Gallus gallus TANGO2, Uncharacterized protein

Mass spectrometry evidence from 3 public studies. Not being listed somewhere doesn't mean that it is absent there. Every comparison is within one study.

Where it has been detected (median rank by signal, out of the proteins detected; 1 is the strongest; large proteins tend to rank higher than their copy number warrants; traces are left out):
* bursa of Fabricius (Gallus gallus with Reticuloendotheliosis virus)  no. 3800 of 5600 (1 study)
* midbrain  no. 3900 of 5800 (1 study)

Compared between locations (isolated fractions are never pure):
* migrasomes (collagen) vs cell body, in Gallus gallus embryo cells: 1.5× lower (n=3)
* migrasomes (trypsin) vs cell body, in Gallus gallus embryo cells: 1.4× lower (n=2)